# PF3D7_0903100 Protein RER1 in Plasmodium falciparum

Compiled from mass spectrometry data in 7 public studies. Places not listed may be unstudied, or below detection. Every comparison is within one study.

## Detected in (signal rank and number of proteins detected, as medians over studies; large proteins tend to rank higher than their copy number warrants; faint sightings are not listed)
gametocytes  no. 430 of 4300 (1 study)
stage V gametocytes  no. 620 of 2300 (1 study)
asexual blood stage (Plasmodium falciparum with Homo sapiens)  no. 1500 of 5900 (1 study)
cultured cells  no. 1400 of 3800 (2 studies, 680 to 2200)
cultured cells (Plasmodium falciparum with Homo sapiens)  no. 1200 of 2500 (1 study)

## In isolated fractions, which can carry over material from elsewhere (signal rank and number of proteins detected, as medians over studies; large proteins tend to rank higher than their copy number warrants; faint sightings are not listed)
gametocytes, 45-60% sucrose fraction  no. 400 of 1700 (1 study)
gametocytes, 35-45% sucrose fraction  no. 420 of 1700 (1 study)
gametocytes, 25-35% sucrose fraction  no. 440 of 1600 (1 study)

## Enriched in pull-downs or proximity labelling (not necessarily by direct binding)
streptavidin pull-downs from Plasmodium falciparum 3D7 blood-stage parasites expressing 2xFKBP-PfVAP and FRB-miniTurbo | rapalog-induced miniTurbo recruitment to PfVAP vs no rapalog | 6.4× (n=3)